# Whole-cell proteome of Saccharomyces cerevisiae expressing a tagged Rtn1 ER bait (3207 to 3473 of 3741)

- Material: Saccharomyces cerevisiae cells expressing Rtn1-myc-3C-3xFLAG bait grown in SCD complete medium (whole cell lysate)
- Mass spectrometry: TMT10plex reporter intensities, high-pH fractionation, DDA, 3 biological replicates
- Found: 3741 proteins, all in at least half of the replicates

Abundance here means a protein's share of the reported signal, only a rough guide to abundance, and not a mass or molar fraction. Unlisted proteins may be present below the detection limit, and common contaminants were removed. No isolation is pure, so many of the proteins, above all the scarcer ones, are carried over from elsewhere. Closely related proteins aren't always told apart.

- MON1 – Vacuolar fusion protein MON1 [P53129]: 29 ppm
- SKN1 – Beta-glucan synthesis-associated protein SKN1 [P33336]: 29 ppm
- ZRG17 – Protein ZRG17 [P53735]: 28 ppm
- SIM1 – Probable secreted beta-glucosidase SIM1 [P40472]: 28 ppm
- SPP382 – Pre-mRNA-splicing factor SPP382 [Q06411]: 28 ppm
- SLG1 – Protein SLG1 [P54867]: 28 ppm
- SOL1 – 6-phosphogluconolactonase-like protein 1 [P50278]: 28 ppm
- DIA4 – Serine--tRNA ligase, mitochondrial [P38705]: 28 ppm
- MIM1 – Mitochondrial import protein 1 [Q08176]: 28 ppm
- PSF1 – DNA replication complex GINS protein PSF1 [Q12488]: 28 ppm
- HOT13 – Helper of Tim protein 13 [P36078]: 28 ppm
- HSU1 – Homocysteine/cysteine synthase [Q12198]: 28 ppm
- AVT5 – Vacuolar amino acid transporter 5 [P38176]: 28 ppm
- SPC25 – Kinetochore protein SPC25 [P40014]: 28 ppm
- AFT1 – Iron-regulated transcriptional activator AFT1 [P22149]: 28 ppm
- YDL180W – Uncharacterized membrane protein YDL180W [Q12301]: 28 ppm
- ZRC1 – Vacuolar zinc transporter ZRC1 [P20107]: 28 ppm
- YTA6 – Probable 26S proteasome subunit YTA6 [P40328]: 28 ppm
- YPL067C – Uncharacterized protein YPL067C [Q02754]: 28 ppm
- MAD3 – Spindle assembly checkpoint component MAD3 [P47074]: 28 ppm
- GEP7 – Genetic interactor of prohibitin 7, mitochondrial [P53171]: 28 ppm
- HSK3 – DASH complex subunit HSK3 [P69852]: 28 ppm
- YNL234W – Uncharacterized globin-like protein YNL234W [P53857]: 28 ppm
- YML108W – Uncharacterized protein YML108W [Q03759]: 28 ppm
- YPR084W – Uncharacterized protein YPR084W [Q06821]: 28 ppm
- YGR127W – Uncharacterized protein YGR127W [P53275]: 28 ppm
- CPR8 – Peptidyl-prolyl cis-trans isomerase CYP8 [P53728]: 28 ppm
- RPN14 – 26S proteasome regulatory subunit RPN14 [P53196]: 28 ppm
- YDR415C – Probable aminopeptidase YDR415C [Q04033]: 28 ppm
- BUD17 – Putative pyridoxal kinase BUD17 [P53727]: 27 ppm
- AIM20 – Altered inheritance of mitochondria protein 20 [P40451]: 27 ppm
- ARP6 – Actin-like protein ARP6 [Q12509]: 27 ppm
- SKI7 – Superkiller protein 7 [Q08491]: 27 ppm
- YPR063C – Uncharacterized protein YPR063C [Q12160]: 27 ppm
- SPC34 – DASH complex subunit SPC34 [P36131]: 27 ppm
- YPT11 – GTP-binding protein YPT11 [P48559]: 27 ppm
- CRT10 – Protein CRT10 [Q08226]: 27 ppm
- ATG20 – Autophagy-related protein 20 [Q07528]: 27 ppm
- TAF8 – Transcription initiation factor TFIID subunit 8 [Q03750]: 27 ppm
- RSA1 – Ribosome assembly 1 protein [Q08932]: 27 ppm
- VAM3 – Syntaxin VAM3 [Q12241]: 27 ppm
- CDC27 – Anaphase-promoting complex subunit CDC27 [P38042]: 27 ppm
- CWC25 – Pre-mRNA-splicing factor CWC25 [P53854]: 27 ppm
- BAP3 – Valine amino-acid permease [P41815]: 27 ppm
- PTP3 – Tyrosine-protein phosphatase 3 [P40048]: 27 ppm
- PHR1 – Deoxyribodipyrimidine photo-lyase, mitochondrial [P05066]: 27 ppm
- FAF1 – Protein FAF1 [P40546]: 27 ppm
- THP1 – Nuclear mRNA export protein THP1 [Q08231]: 27 ppm
- YNG2 – Chromatin modification-related protein YNG2 [P38806]: 27 ppm
- YPI1 – Type 1 phosphatases regulator YPI1 [P43587]: 27 ppm
- SAS3 – Histone acetyltransferase SAS3 [P34218]: 27 ppm
- ERP4 – Protein ERP4 [Q12450]: 27 ppm
- MSS11 – Transcription activator MSS11 [Q03825]: 27 ppm
- CPR4 – Peptidyl-prolyl cis-trans isomerase CPR4 [P25334]: 26 ppm
- NMA2 – Nicotinamide/nicotinic acid mononucleotide adenylyltransferase 2 [P53204]: 26 ppm
- TCM62 – Mitochondrial chaperone TCM62 [P38228]: 26 ppm
- TAF3 – Transcription initiation factor TFIID subunit 3 [Q12297]: 26 ppm
- RPL33A – Large ribosomal subunit protein eL33A [P05744]: 26 ppm
- IZH2 – ADIPOR-like receptor IZH2 [Q12442]: 26 ppm
- SAS4 – Something about silencing protein 4 [Q04003]: 26 ppm
- YJR015W – Uncharacterized endoplasmic reticulum membrane protein YJR015W [P47090]: 26 ppm
- ALG8 – Dolichyl pyrophosphate Glc1Man9GlcNAc2 alpha-1,3-glucosyltransferase [P40351]: 26 ppm
- TOF2 – Topoisomerase 1-associated factor 2 [Q02208]: 26 ppm
- NEM1 – Nuclear envelope morphology protein 1 [P38757]: 26 ppm
- EMP46 – Protein EMP46 [Q12396]: 26 ppm
- OST6 – Dolichyl-diphosphooligosaccharide--protein glycosyltransferase subunit OST6 [Q03723]: 26 ppm
- APS2 – AP-2 complex subunit sigma [Q00381]: 26 ppm
- CYC2 – Cytochrome c mitochondrial import factor CYC2 [P38909]: 26 ppm
- RTT109 – Histone acetyltransferase RTT109 [Q07794]: 26 ppm
- NNF1 – Kinetochore-associated protein NNF1 [P47149]: 26 ppm
- DPB2 – DNA polymerase epsilon subunit B [P24482]: 26 ppm
- IKS1 – Probable serine/threonine-protein kinase IKS1 [P47042]: 26 ppm
- MET31 – Transcriptional regulator MET31 [Q03081]: 26 ppm
- NPP1 – Ectonucleotide pyrophosphatase/phosphodiesterase 1 [P25353]: 26 ppm
- YUR1 – Probable mannosyltransferase YUR1 [P26725]: 26 ppm
- GYP6 – GTPase-activating protein GYP6 [P32806]: 26 ppm
- SLY41 – Uncharacterized transporter SLY41 [P22215]: 26 ppm
- TIM10 – Mitochondrial import inner membrane translocase subunit TIM10 [P87108]: 26 ppm
- MET30 – F-box protein MET30 [P39014]: 26 ppm
- YAE1 – Protein YAE1 [P47118]: 26 ppm
- ACE2 – Metallothionein expression activator [P21192]: 26 ppm
- LEU3 – Regulatory protein LEU3 [P08638]: 26 ppm
- SYC1 – Protein SYC1 [Q08553]: 26 ppm
- PET191 – Mitochondrial protein PET191 [Q02772]: 26 ppm
- GAP1 – General amino-acid permease GAP1 [P19145]: 26 ppm
- MMT2 – Mitochondrial metal transporter 2 [Q08970]: 26 ppm
- MAC1 – Metal-binding activator 1 [P35192]: 26 ppm
- KIP1 – Kinesin-like protein KIP1 [P28742]: 26 ppm
- PEX3 – Peroxisomal biogenesis factor 3 [P28795]: 25 ppm
- FMN1 – Riboflavin kinase [Q03778]: 25 ppm
- INN1 – Ingression protein 1 [P53901]: 25 ppm
- PRR1 – Serine/threonine-protein kinase PRR1 [P28708]: 25 ppm
- THG1 – tRNA(His) guanylyltransferase [P53215]: 25 ppm
- KRE28 – Outer kinetochore KNL1 complex subunit KRE28 [Q04431]: 25 ppm
- TPK3 – cAMP-dependent protein kinase type 3 [P05986]: 25 ppm
- FDO1 – Protein FDO1 [P40214]: 25 ppm
- BRR1 – Pre-mRNA-splicing factor BRR1 [Q99177]: 25 ppm
- ATG40 – Autophagy-related protein 40 [Q99325]: 25 ppm
- CDC15 – Cell division control protein 15 [P27636]: 25 ppm
- TAM41 – Phosphatidate cytidylyltransferase, mitochondrial [P53230]: 25 ppm
- PRP16 – Pre-mRNA-splicing factor ATP-dependent RNA helicase PRP16 [P15938]: 25 ppm
- ALG13 – UDP-N-acetylglucosamine transferase subunit ALG13 [P53178]: 25 ppm
- YGL242C – Ankyrin repeat-containing protein YGL242C [P53066]: 25 ppm
- SCO1 – Protein SCO1, mitochondrial [P23833]: 25 ppm
- AGP2 – General amino acid permease AGP2 [P38090]: 25 ppm
- ERV2 – FAD-linked sulfhydryl oxidase ERV2 [Q12284]: 24 ppm
- MRH4 – ATP-dependent RNA helicase MRH4, mitochondrial [P53166]: 24 ppm
- MTC5 – Maintenance of telomere capping protein 5 [Q03897]: 24 ppm
- CLB2 – G2/mitotic-specific cyclin-2 [P24869]: 24 ppm
- POR2 – Non-selective voltage-gated ion channel 2 [P40478]: 24 ppm
- PHO86 – Inorganic phosphate transporter PHO86 [P46956]: 24 ppm
- FRK1 – Fatty acyl-CoA synthetase and RNA processing-associated kinase 1 [Q03002]: 24 ppm
- NSE3 – Non-structural maintenance of chromosome element 3 [Q05541]: 24 ppm
- SPC29 – Spindle pole component 29 [P33419]: 24 ppm
- MRS1 – Mitochondrial RNA-splicing protein MRS1 [P07266]: 24 ppm
- ESA1 – Histone acetyltransferase ESA1 [Q08649]: 24 ppm
- PRP40 – Pre-mRNA-processing protein PRP40 [P33203]: 24 ppm
- TPO2 – Polyamine transporter 2 [P53283]: 24 ppm
- BPH1 – Beige protein homolog 1 [P25356]: 24 ppm
- YMR253C – Uncharacterized membrane protein YMR253C [Q04835]: 24 ppm
- POP2 – Poly(A) ribonuclease POP2 [P39008]: 24 ppm
- RET3 – Coatomer subunit zeta [P53600]: 24 ppm
- HRD1 – ERAD-associated E3 ubiquitin-protein ligase HRD1 [Q08109]: 24 ppm
- VPS33 – Vacuolar protein sorting-associated protein 33 [P20795]: 24 ppm
- HMX1 – Heme-binding protein HMX1 [P32339]: 24 ppm
- MDJ2 – Mitochondrial DnaJ homolog 2 [P42834]: 24 ppm
- MET8 – Siroheme biosynthesis protein MET8 [P15807]: 24 ppm
- APC11 – Anaphase-promoting complex subunit 11 [Q12157]: 24 ppm
- TVP38 – Golgi apparatus membrane protein TVP38 [P36164]: 24 ppm
- YJR124C – Uncharacterized membrane protein YJR124C [P47159]: 24 ppm
- MHF2 – Inner kinetochore subunit MHF2 [Q3E829]: 24 ppm
- XRS2 – DNA repair protein XRS2 [P33301]: 24 ppm
- NUD1 – Protein NUD1 [P32336]: 24 ppm
- BUB3 – Spindle assembly checkpoint protein BUB3 [P26449]: 24 ppm
- DSC3 – DSC E3 ubiquitin ligase complex subunit 3 [Q12015]: 23 ppm
- MGL2 – Monoacylglycerol lipase [Q03649]: 23 ppm
- RGL1 – RHO1 GEF localizing protein 1 [Q12194]: 23 ppm
- RTC4 – Restriction of telomere capping protein 4 [P53850]: 23 ppm
- PBP2 – PAB1-binding protein 2 [P38151]: 23 ppm
- LDO45 – Lipid droplet organization protein LDO45 [P40218]: 23 ppm
- BST1 – GPI inositol-deacylase [P43571]: 23 ppm
- PEX22 – Peroxisome assembly protein 22 [P39718]: 23 ppm
- UBR2 – E3 ubiquitin-protein ligase UBR2 [Q07963]: 23 ppm
- EMP65 – Endoplasmic reticulum membrane protein 65 [P40085]: 23 ppm
- RAX2 – Bud site selection protein RAX2 [Q12465]: 23 ppm
- PER1 – Protein PER1 [P25625]: 23 ppm
- VPS20 – Vacuolar protein sorting-associated protein 20 [Q04272]: 23 ppm
- AXL2 – Axial budding pattern protein 2 [P38928]: 23 ppm
- YHL008C – Uncharacterized transporter YHL008C [P38750]: 23 ppm
- MRPL4 – Large ribosomal subunit protein uL29m [P36517]: 23 ppm
- CWC2 – Pre-mRNA-splicing factor CWC2 [Q12046]: 23 ppm
- SNC1 – Synaptobrevin homolog 1 [P31109]: 23 ppm
- TFB3 – RNA polymerase II transcription factor B subunit 3 [Q03290]: 23 ppm
- LYS14 – Lysine biosynthesis regulatory protein LYS14 [P40971]: 23 ppm
- ASI3 – Probable ERAD-associated E3 ubiquitin-protein ligase ASI1 [P53983]: 23 ppm
- MSC2 – Probable zinc transporter MSC2 [Q03455]: 23 ppm
- OPY2 – Protein OPY2 [Q06810]: 23 ppm
- YLR326W – Uncharacterized membrane protein YLR326W [Q06170]: 23 ppm
- CSA1 – CDC5 pindle pole body anchor protein 1 [Q06616]: 23 ppm
- MSK1 – Lysine--tRNA ligase, mitochondrial [P32048]: 23 ppm
- PTM1 – Membrane protein PTM1 [P32857]: 23 ppm
- TBF1 – Protein TBF1 [Q02457]: 23 ppm
- GPI10 – GPI mannosyltransferase 3 [P30777]: 23 ppm
- AGC1 – Mitochondrial aspartate-glutamate transporter AGC1 [Q12482]: 23 ppm
- CHA4 – Activatory protein CHA4 [P43634]: 23 ppm
- MUD1 – U1 small nuclear ribonucleoprotein A [P32605]: 23 ppm
- BSD2 – Metal homeostatis protein BSD2 [P38356]: 23 ppm
- ESL1 – EST/SMG-like protein 1 [P40456]: 23 ppm
- PRP4 – U4/U6 small nuclear ribonucleoprotein PRP4 [P20053]: 23 ppm
- YOR289W – Uncharacterized protein YOR289W [Q12012]: 23 ppm
- YMR114C – Abasic site processing protein YMR114C [Q04471]: 22 ppm
- PMD1 – Negative regulator of sporulation PMD1 [P32634]: 22 ppm
- SKO1 – CRE-binding bZIP protein SKO1 [Q02100]: 22 ppm
- BUD32 – EKC/KEOPS complex subunit BUD32 [P53323]: 22 ppm
- SWI5 – Transcriptional factor SWI5 [P08153]: 22 ppm
- OST2 – Dolichyl-diphosphooligosaccharide--protein glycosyltransferase subunit OST2 [P46964]: 22 ppm
- SDH4 – Succinate dehydrogenase [ubiquinone] cytochrome b small subunit, mitochondrial [P37298]: 22 ppm
- NIT2 – Deaminated glutathione amidase [P47016]: 22 ppm
- ALK1 – Serine/threonine-protein kinase Haspin homolog ALK1 [P43633]: 22 ppm
- ZDS2 – Protein ZDS2 [P54786]: 22 ppm
- REX3 – RNA exonuclease 3 [Q12090]: 22 ppm
- LPL1 – Lipid droplet phospholipase 1 [Q08448]: 22 ppm
- ORT1 – Mitochondrial ornithine transporter 1 [Q12375]: 22 ppm
- YHR122W – MIP18 family protein YHR122W [P38829]: 22 ppm
- PFA4 – Palmitoyltransferase PFA4 [Q12006]: 22 ppm
- HUA2 – Protein HUA2 [Q12134]: 22 ppm
- TDA9 – Probable transcription factor TDA9 [Q04545]: 22 ppm
- FPS1 – Glycerol uptake/efflux facilitator protein [P23900]: 22 ppm
- MTG1 – Mitochondrial GTPase 1 [Q03151]: 22 ppm
- PRP3 – U4/U6 small nuclear ribonucleoprotein PRP3 [Q03338]: 22 ppm
- TPO1 – Polyamine transporter 1 [Q07824]: 22 ppm
- MED6 – Mediator of RNA polymerase II transcription subunit 6 [P38782]: 22 ppm
- LSM5 – LSM complex subunit LSM5 [P40089]: 22 ppm
- ROX1 – Repressor ROX1 [P25042]: 22 ppm
- PIB1 – E3 ubiquitin-protein ligase PIB1 [Q06651]: 22 ppm
- MSE1 – Glutamate--tRNA ligase, mitochondrial [P48525]: 22 ppm
- YJR011C – Uncharacterized protein YJR011C [P47086]: 21 ppm
- ISU1 – Iron sulfur cluster assembly protein 1, mitochondrial [Q03020]: 21 ppm
- RFT1 – Man(5)GlcNAc(2)-PP-dolichol translocation protein RFT1 [P38206]: 21 ppm
- ECM30 – Protein ECM30 [Q06673]: 21 ppm
- NCS6 – Cytoplasmic tRNA 2-thiolation protein 1 [P53088]: 21 ppm
- VPS28 – Vacuolar protein sorting-associated protein 28 [Q02767]: 21 ppm
- COG2 – Conserved oligomeric Golgi complex subunit 2 [P53271]: 21 ppm
- FRE6 – Ferric reductase transmembrane component 6 [Q12473]: 21 ppm
- RTT101 – Cullin-8 [P47050]: 21 ppm
- YIF1 – Protein transport protein YIF1 [P53845]: 21 ppm
- TAX4 – Protein TAX4 [P47030]: 21 ppm
- YLR407W – Uncharacterized protein YLR407W [Q06070]: 21 ppm
- PHM7 – Phosphate metabolism protein 7 [Q12252]: 21 ppm
- CEF1 – Pre-mRNA-splicing factor CEF1 [Q03654]: 21 ppm
- GPR1 – G protein-coupled receptor GPR1 [Q12361]: 21 ppm
- FZF1 – Zinc finger protein FZF1 [P32805]: 21 ppm
- AST2 – Protein AST2 [P39945]: 21 ppm
- DIG2 – Down-regulator of invasive growth 2 [Q03373]: 21 ppm
- GPI15 – Phosphatidylinositol N-acetylglucosaminyltransferase subunit GPI15 [P53961]: 21 ppm
- CCM1 – Mitochondrial 15S rRNA processing factor CCM1 [P48237]: 21 ppm
- YJL193W – Uncharacterized transporter YJL193W [P39542]: 21 ppm
- RAD30 – DNA polymerase eta [Q04049]: 21 ppm
- YLF2 – Obg-like ATPase homolog [P38746]: 21 ppm
- VMA16 – V-type proton ATPase subunit c'' [P23968]: 21 ppm
- PTK1 – Serine/threonine-protein kinase PTK1/STK1 [P36002]: 21 ppm
- STB6 – Protein STB6 [P36085]: 21 ppm
- HXT2 – High-affinity glucose transporter HXT2 [P23585]: 21 ppm
- NBP1 – NAP1-binding protein [P52919]: 21 ppm
- YGR126W – Uncharacterized protein YGR126W [P53274]: 21 ppm
- RPL22A – Large ribosomal subunit protein eL22A [P05749]: 21 ppm
- YLR352W – F-box protein YLR352W [Q06479]: 21 ppm
- FET4 – Low-affinity Fe(2+) transport protein [P40988]: 21 ppm
- ATG7 – Ubiquitin-like modifier-activating enzyme ATG7 [P38862]: 20 ppm
- ATS1 – Protein KTI13 [P31386]: 20 ppm
- LRE1 – Laminarase-resistance protein LRE1 [P25579]: 20 ppm
- DSE4 – Glucan endo-1,3-beta-D-glucosidase 1 [P53753]: 20 ppm
- FMT1 – Methionyl-tRNA formyltransferase, mitochondrial [P32785]: 20 ppm
- ESBP6 – Uncharacterized transporter ESBP6 [P53918]: 20 ppm
- MRPL51 – Large ribosomal subunit protein mL43 [Q06090]: 20 ppm
- URN1 – Pre-mRNA-splicing factor URN1 [Q06525]: 20 ppm
- CDC40 – Pre-mRNA-processing factor 17 [P40968]: 20 ppm
- ITR2 – Myo-inositol transporter 2 [P30606]: 20 ppm
- RAD51 – DNA repair protein RAD51 [P25454]: 20 ppm
- YPL109C – ABC1 family protein YPL109C, mitochondrial [Q02981]: 20 ppm
- MSB2 – Signaling mucin MSB2 [P32334]: 20 ppm
- FTH1 – Iron transporter FTH1 [P38310]: 20 ppm
- MUP1 – High-affinity methionine permease [P50276]: 20 ppm
- SCS3 – Acyl-coenzyme A diphosphatase SCS3 [P53012]: 20 ppm
- KTD1 – Protein-toxin resistance protein KTD1 [P39548]: 20 ppm
- PPZ2 – Serine/threonine-protein phosphatase PP-Z2 [P33329]: 20 ppm
- SOK2 – Protein SOK2 [P53438]: 20 ppm
- PML39 – Pre-mRNA leakage protein 39 [Q03760]: 20 ppm
- VPS70 – Vacuolar protein sorting-associated protein 70 [P47161]: 20 ppm
- YEH1 – Sterol esterase 1 [Q07804]: 20 ppm
- NTG1 – Endonuclease III homolog 1 [P31378]: 20 ppm
- TIM23 – Mitochondrial import inner membrane translocase subunit TIM23 [P32897]: 20 ppm
- NFI1 – E3 SUMO-protein ligase SIZ2 [Q12216]: 20 ppm
- ALY1 – Arrestin-related trafficking adapter 6 [P36117]: 20 ppm
- ABZ2 – Aminodeoxychorismate lyase [Q03266]: 20 ppm
- PIG2 – GSY2-interacting protein PIG2 [P40187]: 20 ppm
- RHB1 – GTP-binding protein RHB1 [P25378]: 20 ppm
- RSM19 – Small ribosomal subunit protein uS19m [P53733]: 20 ppm
- MID2 – Cell wall integrity sensor MID2 [P36027]: 20 ppm
- KHA1 – K(+)/H(+) antiporter 1 [P40309]: 19 ppm
- YLR363W-A – Uncharacterized protein YLR363W-A [Q3E747]: 19 ppm
- BRR6 – Nucleus export protein BRR6 [P53062]: 19 ppm
- DOA4 – Ubiquitin carboxyl-terminal hydrolase 4 [P32571]: 19 ppm
- PHA2 – Probable prephenate dehydratase [P32452]: 19 ppm
- TOS4 – Protein TOS4 [Q06266]: 19 ppm
- PGD1 – Mediator of RNA polymerase II transcription subunit 3 [P40356]: 19 ppm
- ATH1 – Periplasmic acid trehalase ATH1 [P48016]: 19 ppm